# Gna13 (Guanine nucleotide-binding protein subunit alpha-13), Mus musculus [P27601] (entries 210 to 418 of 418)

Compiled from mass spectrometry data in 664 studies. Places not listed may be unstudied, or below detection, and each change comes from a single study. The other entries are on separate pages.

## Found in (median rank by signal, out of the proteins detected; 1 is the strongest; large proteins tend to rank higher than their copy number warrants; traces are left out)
  natural killer cells; no. 2000 of 4600 (2 studies, 1900 to 2200)
  fibroblasts; no. 2400 of 6400 (2 studies, 1500 to 3300)
  blastocyst; no. 2000 of 4400 (3 studies, 1100 to 3000)
  liver; no. 2200 of 5300 (67 studies, middle half 1700 to 2600)
  peripheral nerve; no. 1700 of 2900 (1 study)
  B16-F10 cells; no. 2600 of 7400 (1 study)
  MutuDC cells; no. 2500 of 6400 (1 study)
  pancreatic ductal adenocarcinoma xenograft (Homo sapiens with Mus musculus); no. 1600 of 2800 (1 study)
  bone marrow monocytes; no. 2000 of 4100 (1 study)
  CGR8 cells; no. 2400 of 6000 (1 study)
  activated T cells; no. 1500 of 2300 (1 study)
  cultured hippocampal neurons; no. 2100 of 4400 (1 study)
  submandibular gland; no. 2000 of 3900 (1 study)
  AML cells; no. 2400 of 5600 (1 study)
  mini-oocytes; no. 2500 of 6000 (1 study)
  medial prefrontal cortex; no. 1600 of 2400 (1 study)
  pancreatic epithelial cells; no. 2400 of 5400 (1 study)
  primary hepatocytes; no. 2300 of 4900 (2 studies, 2200 to 2400)
  sperm; no. 2100 of 4200 (1 study)
  leukemia stem cells; no. 2600 of 6100 (2 studies, 2500 to 2600)
  dentate gyrus granule cell layer; no. 2000 of 3700 (1 study)
  fetal liver HSPCs; no. 2100 of 3800 (1 study)
  embryonic fibroblasts; no. 2700 of 6400 (20 studies, middle half 2100 to 2900)
  Hoxb8-derived neutrophils; no. 2100 of 3900 (1 study)
  cancer-associated fibroblasts; no. 2500 of 5500 (1 study)
  KP-1 cells; no. 2100 of 3600 (1 study)
  blood progenitor cells; no. 3200 of 8300 (1 study)
  sublingual gland; no. 2200 of 3900 (1 study)
  skin fibroblasts; no. 2600 of 5400 (1 study)
  back skin; no. 2100 of 3600 (1 study)
  quadriceps muscle; no. 2400 of 4200 (2 studies, 1700 to 3000)
  GT1-7 cells; no. 2200 of 3700 (1 study)
  Y1 cells; no. 2200 of 3400 (1 study)
  hippocampal CA pyramidal cell layer; no. 2300 of 3800 (1 study)
  prostate; no. 2100 of 3100 (2 studies, 2000 to 2200)
  Ba/F3 cells; no. 2700 of 5300 (2 studies, 2700 to 2800)
  LM3 cells; no. 2900 of 5800 (1 study)
  Hepa 1-6 cells; no. 3000 of 6100 (2 studies, 2200 to 3800)
  induced regulatory T cells; no. 2400 of 3800 (1 study)
  marginal zone B cells; no. 2800 of 4900 (1 study)
  splenic marginal zone B cells; no. 2800 of 4900 (1 study)
  primary myoblasts; no. 2900 of 5000 (2 studies, 2800 to 2900)
  J774A.1 cells; no. 3100 of 5900 (1 study)
  lung fibroblasts; no. 3400 of 7100 (1 study)
  BV-2 cells; no. 3200 of 6200 (3 studies, 2300 to 3200)
  round spermatids; no. 3500 of 7000 (1 study)
  mIMCD-3 cells; no. 3000 of 5100 (2 studies, 2800 to 3100)
  LLC cells; no. 3100 of 5500 (1 study)
  cardiac outflow tract; no. 3400 of 6200 (1 study)
  preCFU-E bone marrow progenitors; no. 2800 of 4400 (1 study)
  iKras PDAC cells; no. 3100 of 5100 (1 study)
  lineage-negative bone marrow cells; no. 2800 of 4000 (1 study)
  head; no. 3400 of 5800 (1 study)
  BMA3.1A7 cells; no. 3300 of 5500 (1 study)
  small cell lung cancer cells; no. 3400 of 5700 (1 study)
  embryo; no. 3500 of 5700 (1 study)
  Hoxb8 progenitor cells; no. 3300 of 4800 (1 study)
  muscle stem cells; no. 3700 of 5900 (2 studies, 2800 to 4600)
  E0771 cells; no. 4000 of 6000 (1 study)
  hippocampal graft (Homo sapiens with Mus musculus); no. 5100 of 7600 (1 study)

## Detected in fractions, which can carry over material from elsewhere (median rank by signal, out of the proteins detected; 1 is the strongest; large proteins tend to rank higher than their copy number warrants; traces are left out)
  T-cell blasts, T-cell immunological synaptosomes; no. 43 of 3300 (1 study)
  cerebral cortex, cytosol; no. 84 of 8200 (1 study)
  hippocampus, cytosol; no. 110 of 7800 (1 study)
  T-cell blasts, exosomes; no. 130 of 3100 (1 study)
  bone marrow neutrophils, neutrophil extracellular traps; no. 200 of 4600 (1 study)
  cortical neurons, membranes; no. 130 of 1900 (1 study)
  bone marrow neutrophils, neutrophil extracellular traps (Mus musculus with SFTS virus); no. 190 of 4200 (1 study)
  C2C12 cells, cytoplasm; no. 260 of 6900 (1 study)
  cultured cancer cell lines, extracellular vesicles; no. 120 of 1400 (1 study)
  Melan-A cells, extracellular vesicles; no. 110 of 830 (1 study)
  lung, extracellular vesicles; no. 210 of 2600 (1 study)
  brain, myelin; no. 160 of 1300 (2 studies, 71 to 250)
  hepatic stellate cells, membranes; no. 290 of 3900 (1 study)
  bone marrow-derived macrophages, phagosomes; no. 230 of 2100 (1 study)
  embryonic stem cells, cell surface; no. 170 of 1000 (1 study)
  brain microvessels, microvascular fragments; no. 500 of 9100 (1 study)
  K7M2 cells, extracellular vesicles; no. 140 of 700 (1 study)
  E0771 LM2 cells, plasma membrane; no. 320 of 3300 (1 study)
  spleen, integral membranes; no. 260 of 2200 (1 study)
  cytotoxic T cells, extracellular vesicles; no. 190 of 1100 (2 studies, 150 to 220)
  intestine, integral membranes; no. 250 of 1900 (1 study)
  C2C12 cells, nucleus; no. 450 of 5800 (1 study)
  brain, membranes; no. 380 of 3900 (3 studies, 230 to 660)
  B16-F10 cells, extracellular vesicles; no. 240 of 1400 (2 studies, 50 to 420)
  dermal microvascular endothelial cells, extracellular vesicles; no. 360 of 3300 (1 study)
  splenic dendritic cells, plasma membrane; no. 240 of 1400 (1 study)
  MH-S cells, extracellular vesicles; no. 450 of 4300 (1 study)
  brain and spinal cord, myelin; no. 460 of 4400 (1 study)
  brain, synaptoneurosomes; no. 470 of 4300 (1 study)
  forebrain, integral membranes; no. 320 of 1900 (1 study)
  spinal cord, insoluble fraction; no. 450 of 3800 (1 study)
  gonadal white adipocytes, culture medium; no. 630 of 6900 (1 study)
  kidney, integral membranes; no. 320 of 1700 (1 study)
  lung, integral membranes; no. 360 of 2200 (1 study)
  brain endothelial cells, extracellular vesicles; no. 600 of 4900 (1 study)
  brain, extracellular vesicles; no. 480 of 2900 (2 studies, 440 to 510)
  bone marrow, membranes; no. 830 of 8500 (1 study)
  striatum, synaptic membranes; no. 460 of 2400 (1 study)
  M1 myeloid leukemia cells, cell surface; no. 300 of 990 (1 study)
  B16-F1R2 cells, extracellular vesicles; no. 380 of 1500 (1 study)
  cerebral cortex, synaptoneurosomes; no. 940 of 8600 (1 study)
  striatum, synaptosomes; no. 920 of 7800 (1 study)
  B16-F1 cells, extracellular vesicles; no. 410 of 1500 (1 study)
  brown adipose tissue, mitochondria; no. 730 of 4300 (1 study)
  inferior colliculus, synaptosome-enriched P2 fraction; no. 790 of 4700 (1 study)
  RAW264.7 cells, phagosomes; no. 620 of 2800 (1 study)
  induced regulatory T cells, cell surface; no. 590 of 2400 (1 study)
  cerebral cortex, synaptosomes; no. 860 of 4800 (1 study)
  tail tendon, soluble fraction; no. 640 of 2600 (1 study)
  lung, soluble fraction; no. 570 of 1900 (1 study)
  hippocampus, synaptosomes; no. 730 of 3100 (4 studies, 450 to 870)
  brain, synaptic vesicles; no. 740 of 3100 (1 study)
  hippocampus, FACS-sorted mossy fiber synaptosomes; no. 670 of 2400 (1 study)
  liver, mitochondria; no. 720 of 2700 (1 study)
  synaptosomes; no. 760 of 3000 (1 study)
  kidney, extracted fraction; no. 690 of 2300 (1 study)
  hippocampus, P2 membrane fraction; no. 800 of 2900 (1 study)
  frontal cortex, synaptosomes; no. 870 of 3000 (1 study)
  lung, nuclear extract; no. 1400 of 7400 (1 study)
  gastrocnemius muscle, soluble fraction; no. 1100 of 4300 (1 study)
  GT1-7 cells, light organelle pellet; no. 1000 of 3500 (1 study)
  pluripotent stem cells, chromatin; no. 1500 of 5600 (1 study)
  mesothelial cells, membranes; no. 1700 of 6000 (1 study)
  small intestinal epithelial cells, membranes; no. 1800 of 6400 (1 study)

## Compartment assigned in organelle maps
  plasma membrane; cortical neurons, primary neurons, liver, E14TG2a cells

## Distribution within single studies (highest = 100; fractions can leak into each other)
  right atrium 100, left atrium 89, right ventricle 47, left ventricle 29
  brain 100, kidney 74, liver 41
  lung 100, thymus 22, kidney 19, spleen 12
  blastocyst 100, 8-cell embryo 28, MII oocytes 27, late 2-cell embryo 27, down to 4-cell embryo 21
  cultured microglia 100, microglia 45, BV-2 cells 11
  brain 100, kidney 65, liver 41
  brain 100, lung 90, small intestine 69, spleen 55, down to liver 21
  sciatic nerve 100, dorsal spinal cord 83, dorsal root ganglion 45, paw skin 32
  tectum 100, striatum 85, cerebellum 85, septum 83, down to olfactory bulb 50
  fractions of 4T1 cells: small extracellular vesicles 100, blebbisomes 86, large extracellular vesicles 67, motile vesicles 57, down to 2800 g pellet 38

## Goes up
  high-fat diet vs regular chow diet, 6 months [aorta of Ldlr-deficient mice]: 2.3x (n=4)
  blastocyst vs full-grown oocyte [blastocysts from C57BL/6J female x PWK/PhJ male mice, cultured in vitro from 8-cell embryos vs full-grown oocytes of C57BL/6J female mice]: 2x (n=2)
  4 weeks vs 1 week of age [brain of C57BL/6J mice]: 1.8x (n=9)
  sorafenib vs DMSO [C2C12 mouse myotubes]: 1.5x (n=3)
  2i + LIF medium vs serum + LIF medium [46C mouse embryonic stem cells]: 1.9x (n=2)
  day 4 neutrophils vs day 0 progenitors, control cells [neutrophils differentiated from mouse Hoxb8 cells for 4 days vs mouse Hoxb8 cell-derived progenitors, before differentiation]: 2.2x (n=3)
  differentiated enterocyte-like state (Wnt inhibition with IWP-2) vs crypt-like state (Wnt stimulation with CHIR99021) [mini-gut organoids grown from mouse Lgr5+ intestinal stem cells in Matrigel]: 1.7x (n=3)
  differentiated (Wnt inhibition, IWP-2) vs crypt-like (Wnt stimulation, CHIR99021) [mini-gut organoids grown in Matrigel from mouse Lgr5+ intestinal stem cells]: 1.7x (n=3)
  4 weeks vs 1 week of age [kidney of C57BL/6J mice]: 2.2x (n=10)
  p62 T352A knock-in vs p62 wild type, both with hepatocyte Atg7 knockout [cytoplasmic fraction of livers from 3-month-old C57BL/6 mice]: 2.1x
  LPS (100 ng/ml, 24 h) vs untrained [macrophages differentiated in culture from mouse Hoxb8 progenitors with M-CSF]: 1.7x (n=4)
  poly(I:C) (10 µg/ml, 24 h) vs untrained [macrophages differentiated in culture from mouse Hoxb8 progenitors with M-CSF]: 1.7x (n=4)
  osmotic stress (sucrose 450 mosm/L, 24 h) vs control medium, both mock transfected [mouse embryonic fibroblast (MEF) cells]: 1.8x (n=5)
  osmotic stress (sucrose 450 mosm/L, 24 h) vs control medium, both Bpgm knockdown [mouse embryonic fibroblast (MEF) cells]: 2x (n=5)
  E15.5 vs E14 [neocortex lysate of CD-1 mice]: 1.9x (n=3)
  valinomycin with oleic acid vs valinomycin alone [mouse NIH-3T3 fibroblasts]: quantified only in Valinomycin + oleic acid (n=3)
  anoxia vs normoxia, both in stiff collagen matrix [NIH 3T3 mouse fibroblasts embedded in 3D collagen type I matrices]: 2.3x (n=3)
  IFN-γ activation vs resting [phagosomes isolated from RAW264.7 mouse macrophages]: 2.8x (n=3)
  14-week-old vs 4-week-old females [sciatic nerve of C57BL/6J mice]: 1.5x (n=3)
  4 weeks vs 1 week of age [spleen of C57BL/6J mice]: 1.5x (n=10)

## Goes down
  anti-CD40 (40 h) vs naive [B cells purified from lymph nodes of adult C57BL/6 mice]: 2x (n=3)
  anti-CD40 + IL-4 (40 h) vs naive [B cells purified from lymph nodes of adult C57BL/6 mice]: 1.8x (n=3)
  wild-type C. rodentium-attached cells (6 dpi) vs uninfected [EpCAM+ colonic epithelial cells sorted from distal colon of C57BL/6 mice]: 2x (n=3)
  CRM12 C. rodentium-attached cells (6 dpi) vs uninfected [EpCAM+ colonic epithelial cells sorted from distal colon of C57BL/6 mice]: 1.9x (n=3)
  24 h of epiblast-like cell induction vs untreated [mouse embryonic stem cells (E14TG2a) differentiated towards epiblast-like cells]: 1.8x (n=4)
  48 h of epiblast-like cell induction vs untreated [mouse embryonic stem cells (E14TG2a) differentiated towards epiblast-like cells]: 6.3x (n=4)
  72 h of epiblast-like cell induction vs untreated [mouse embryonic stem cells (E14TG2a) differentiated towards epiblast-like cells]: 5.3x (n=4)
  serum/LIF steady state vs 2iL ground state [mouse E14Tg2a embryonic stem cells]: 2.9x (n=3)
  epiblast-like stem cells (72 h) vs 2iL ground state [mouse E14Tg2a embryonic stem cells]: 2.9x (n=3)
  2iL to serum/LIF for 1 day vs 2iL [mouse E14Tg2a embryonic stem cells]: 1.9x (n=3)
  2iL to serum/LIF for 3 days vs 2iL [mouse E14Tg2a embryonic stem cells]: 3.2x (n=3); this study has 2 more such comparisons
  epiblast-like cells (48 h differentiation) vs naive embryonic stem cells, both wild type [epiblast-like cells differentiated for 48 h from mouse J1 embryonic stem cells vs naive mouse J1 embryonic stem cells cultured in 2i/LIF]: 3x (n=3)
  4 weeks high-fat diet then 4 weeks chow vs 8 weeks regular chow [epididymal visceral white adipose tissue of mice]: 1.7x (n=5)
  48 h vs 0 h [mouse embryonic stem cell-derived gastruloids]: 1.7x (n=3)
  72 h vs 0 h [mouse embryonic stem cell-derived gastruloids]: 1.6x (n=3)
  96 h vs 0 h [mouse embryonic stem cell-derived gastruloids]: 2.1x (n=3)
  120 h vs 0 h [mouse embryonic stem cell-derived gastruloids]: 1.7x (n=3)
  Pam3CSK4 priming then transfected Kdo2-lipid A vs untreated [immortalized bone-marrow-derived macrophages from mice]: 1.6x (n=3)
  LPS (24 h) vs untreated [immortalized mouse macrophages (wild type)]: 1.6x (n=3)
  wild-type Citrobacter rodentium infection vs uninfected [intestinal epithelial cells isolated from the colon of mice]: 1.5x (n=2)
  HPRT1 DsiRNA lipid nanoparticles vs no lipid nanoparticles, wild type [liver of mice]: 2.1x (n=3)
  hepatocyte-specific Atg7 knockout vs control [cytoplasmic fraction of livers from 3-month-old C57BL/6 mice]: 1.7x
  bleomycin vs saline, in Vcan heterozygous mice [lung tissue of mice]: 1.7x (n=3)
  APP NL-G-F knock-in vs wild type, 6 months old [CD11b-positive microglia isolated from cerebrum of mice]: 1.7x (n=3)
  APP NL-G-F knock-in vs wild type, 12 months old [CD11b-positive microglia isolated from cerebrum of mice]: 1.6x (n=3)
  4F mini-oocytes (day 21) vs in vivo fully grown oocytes [oocyte-like cells (mini-oocytes) induced in culture from mouse embryonic stem cells vs fully grown oocytes collected from ovaries of mice]: 2.8x (n=3)
  fluvastatin pre-treatment vs none, both LPS + IL-4 in cholesterol-free medium [splenic B cells from adult C57BL/6J mice]: 1.6x (n=4)
  smooth muscle-specific LRP1 knockout vs wild type [superior mesenteric artery of 14-week-old mice]: 1.9x (n=4)

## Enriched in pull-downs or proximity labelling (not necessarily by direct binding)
  astrocyte TurboID endfoot pull-down vs tdTomato control pull-down, both LPS-injected [streptavidin pull-downs of biotinylated proteins from isolated cortical blood vessels of adult mice with astrocyte-specific AAV expression]: quantified only in TurboID LPS (n=3)
  hydroxylamine-treated vs no-hydroxylamine control, untreated cells [acyl-biotin exchange pull-downs from immortalized mouse bone marrow-derived macrophages]: 42x (n=3)
  hydroxylamine-treated vs no-hydroxylamine control, LPS-stimulated cells [acyl-biotin exchange pull-downs from immortalized mouse bone marrow-derived macrophages]: 73x (n=3)

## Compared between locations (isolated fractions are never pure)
  MoVes vs small EVs [extracellular vesicles from mouse 4T1 breast cancer cells]: 1.5x lower (n=3)
  brain capillary fraction vs whole brain lysate [Mus musculus]: 1.5x lower (n=4)
  cTECs vs mTECs [Mus musculus]: 1.4x higher (n=3)
  dorsal spinal cord vs dorsal root ganglia [Mus musculus]: 1.9x higher (n=6)
  BFP-positive vs reporter-negative cells [FACS-sorted cells from mouse embryonic stem cell-derived gastruloids]: 2.2x higher (n=3)
  kidney vs brain [Mus musculus]: 1.6x lower (n=2)
  kidney vs liver, ZT4 [Mus musculus nuclear extract]: 1.7x higher (n=3)
  left atrium vs left ventricle [heart tissue of mice]: 3.1x higher (n=3)
  liver vs brain [Mus musculus]: 2.5x lower (n=2)
  lung vs kidney [Mus musculus]: 4.4x higher (n=3)
  lung vs liver [Mus musculus membranes]: 74x higher (n=3)
  lung vs liver, ZT7 [Mus musculus nuclear extract]: 6.7x higher (n=3)
  lung vs liver, ZT10 [Mus musculus nuclear extract]: 4.2x higher (n=3)
  preCFU-E vs preMegE, both wild type [Mus musculus]: 2.4x lower (n=3)
  right atrium vs right ventricle [heart tissue of mice]: 2.1x higher (n=3)
  epithelial cell-enriched fraction vs whole jejunum tissue [Mus musculus]: 1.7x higher (n=9)
  TIS vs parental cell lysate [Mus musculus T-cell blasts]: 33x higher (n=3)
  exosomes vs parental cell lysate [Mus musculus T-cell blasts]: 13x higher (n=3)
  TIS vs parental cell lysate [Mus musculus T-cell blasts]: 23x higher (n=3)
  exosomes vs parental cell lysate [Mus musculus T-cell blasts]: 14x higher (n=3)
  thymus vs spleen [Mus musculus]: 1.6x higher (n=3)

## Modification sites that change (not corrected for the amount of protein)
  Y308 phosphotyrosine (P27601): Fgfr2 lacking exon 18 vs full-length Fgfr2 [mouse NMuMG mammary epithelial cells stably expressing the indicated construct]: quantified only in Fgfr2-dE18 (n=3)